## HPR, Glycerate dehydrogenase HPR, peroxisomal in Arabidopsis thaliana [Q9C9W5]

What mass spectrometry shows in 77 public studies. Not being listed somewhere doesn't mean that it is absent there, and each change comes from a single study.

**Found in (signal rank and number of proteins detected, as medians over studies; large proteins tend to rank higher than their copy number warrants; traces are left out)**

• leaf epidermis (Arabidopsis thaliana with Fusarium graminearum) [#63 of 3600 (1 study)]
• leaf epidermis [#70 of 3700 (1 study)]
• seedling (Arabidopsis thaliana with Actinacidiphila cocklensis) [#58 of 2400 (1 study)]
• seedling (Arabidopsis thaliana with Actinacidiphila bryophytorum) [#60 of 2400 (1 study)]
• rosette [#91 of 2500 (5 studies, 45 to 170)]
• leaf [#94 of 2100 (17 studies, middle half 65 to 150)]
• seedling [#140 of 3900 (20 studies, middle half 84 to 340)]
• shoot [#150 of 4100 (6 studies, 48 to 1600)]
• whole plant [#210 of 4600 (5 studies, 32 to 420)]
• seed [#1800 of 7800 (1 study)]
• cell suspension culture [#1500 of 4800 (1 study)]
• phyllosphere (Methylobacterium extorquens with Arabidopsis thaliana) [#1200 of 2200 (1 study)]
• dry seed [#1500 of 2800 (1 study)]
• cultured cells [#1900 of 2800 (1 study)]
• root [#2800 of 5400 (2 studies, 1400 to 4100)]

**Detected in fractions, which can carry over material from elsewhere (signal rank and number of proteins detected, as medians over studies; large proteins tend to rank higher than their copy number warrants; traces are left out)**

• leaf apoplast, apoplastic fluid (Arabidopsis thaliana with Albugo laibachii) [#46 of 2000 (1 study)]
• leaf, apoplastic fluid [#39 of 1300 (1 study)]
• leaf, ammonium sulfate fraction [#43 of 1300 (1 study)]
• leaf apoplast, apoplastic fluid [#60 of 1400 (2 studies, 20 to 99)]
• leaf apoplast, apoplastic fluid (Arabidopsis thaliana with Albugo candida) [#80 of 2000 (1 study)]
• cotyledon, soluble fraction [#81 of 1800 (1 study)]
• leaf, cell wall [#180 of 2300 (1 study)]
• rosette, apoplast [#180 of 820 (1 study)]
• leaf, membranes [#300 of 2000 (2 studies, 290 to 310)]
• shoot, thylakoids [#340 of 2600 (1 study)]
• leaf, thylakoid membranes [#220 of 1100 (2 studies, 180 to 270)]
• chloroplasts [#640 of 3700 (1 study)]
• cell suspension culture, soluble fraction [#1500 of 6000 (1 study)]
• seed, monosomes [#1800 of 6300 (1 study)]

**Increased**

• YFP-AFP2 overexpression vs dwa1 dwa2 double mutant, both in dwa1 dwa2 background — dry seeds of Arabidopsis thaliana — 1.8-fold (n=3)
• 72 h vs 48 h after imbibition — seeds of Arabidopsis thaliana Col-0 — 2.4-fold (n=3)
• 24 h white light vs 0 h (etiolated) — whole seedlings of Arabidopsis thaliana Col-0 grown 3 days in the dark — 4.3-fold (n=3)
• 48 h white light vs 0 h (etiolated) — whole seedlings of Arabidopsis thaliana Col-0 grown 3 days in the dark — 6.4-fold (n=3)
• 72 h white light vs 0 h (etiolated) — whole seedlings of Arabidopsis thaliana Col-0 grown 3 days in the dark — 8.9-fold (n=3)
• 96 h white light vs 0 h (etiolated) — whole seedlings of Arabidopsis thaliana Col-0 grown 3 days in the dark — 8.6-fold (n=3)
• light-grown vs dark-grown — Arabidopsis thaliana cell suspension cultures — 8.8-fold (n=4)

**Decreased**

• amiNAA10 knockdown vs wild type — leaves of Arabidopsis thaliana — 1.9-fold (n=3)
• pNHP1 line vs wild type — leaves of 28-day-old Arabidopsis thaliana plants — 1.6-fold (n=3)
• pNHP2 line vs wild type — leaves of 28-day-old Arabidopsis thaliana plants — 1.6-fold (n=3)
• gun1-101 clpc1 double mutant (20 days) vs wild type (11 days) — seedlings of Arabidopsis thaliana Col-0 — 1.6-fold (n=3)
• bpg2 mutant with heterozygous uS10c deletion vs wild type — 3-day-old Arabidopsis thaliana seedlings — 2.5-fold (n=3)
• 150 mM NaCl for 2 days vs untreated, in Col-0 — seedlings of Arabidopsis thaliana Col-0 — 2.2-fold (n=3)
• lincomycin vs untreated, in Col-0 — 6-day-old Arabidopsis thaliana Col-0 seedlings — 15-fold (n=3)
• lincomycin vs untreated, in gun1-102 mutant — 6-day-old Arabidopsis thaliana gun1-102 mutant seedlings — 13-fold (n=3)
• var1-1 mutant vs wild type, under cold stress at 12 °C — whole Arabidopsis thaliana plants — 3.4-fold (n=3)
• nitrogen starvation vs control with nitrogen — Arabidopsis thaliana Col-0 plants — 2.1-fold (n=4)
• nitrogen starvation vs control with nitrogen, in atg5 knockout — Arabidopsis thaliana plants — 1.5-fold (n=4)

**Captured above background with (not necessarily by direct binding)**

• K48-linked tetraubiquitin pull-down vs monoubiquitin — pull-downs from leaves of four-week-old Arabidopsis thaliana plants 24 h after spraying with 0.5 mM salicylic acid — 2.5-fold (n=3)
• MTF BirA mitochondrial pull-down vs wild-type control pull-down — streptavidin pull-downs of mitochondria from Arabidopsis thaliana root cell cultures — 4.5-fold (n=3)
• mRACE pull-down of MTF-labelled mitochondria vs wild-type negative control, root cultures — mRACE affinity purifications from Arabidopsis thaliana root cultures — 5.7-fold (n=3)

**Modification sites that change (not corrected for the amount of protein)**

• K3 ubiquitination (K-ε-GG) (Q9C9W5): dexamethasone (10 µM, 6 h, VND7 induction) vs mock, in VND7-VP16-GR line — 10-day-old Arabidopsis thaliana seedlings — quantified only in VND7 mock (n=4)